RDL4 – Probable cysteine protease RDL4 in Arabidopsis thaliana [Q9SUT0]

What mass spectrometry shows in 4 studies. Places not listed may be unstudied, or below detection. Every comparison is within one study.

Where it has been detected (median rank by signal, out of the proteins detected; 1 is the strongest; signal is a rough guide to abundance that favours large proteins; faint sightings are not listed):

seed; rank 880 of 4400 (2 studies, 620 to 1100)
dry seed; rank 1100 of 2800 (1 study)

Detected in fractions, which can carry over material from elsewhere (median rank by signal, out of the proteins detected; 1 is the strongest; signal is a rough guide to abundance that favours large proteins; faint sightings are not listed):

seed, monosomes; rank 470 of 6300 (1 study)
seed, polysomes; rank 590 of 5300 (1 study)

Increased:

seeds of Arabidopsis thaliana accession Cvi-0 vs seeds of Arabidopsis thaliana accession Col-0; Cvi-0 vs Col-0, imbibed seeds, monosomal fraction: quantified only in Cvi IM mono (n=3)

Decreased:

dry seeds of Arabidopsis thaliana; YFP-AFP2 overexpression vs dwa1 dwa2 double mutant, both in dwa1 dwa2 background: 3.2x (n=3)
seeds of Arabidopsis thaliana accession Col-0; imbibed (48 h) vs after-ripened seeds, monosomal fraction: quantified only in Col AR mono (n=3)
seeds of Arabidopsis thaliana accession Cvi-0; imbibed (48 h) vs after-ripened seeds, monosomal fraction: 5.2x (n=3)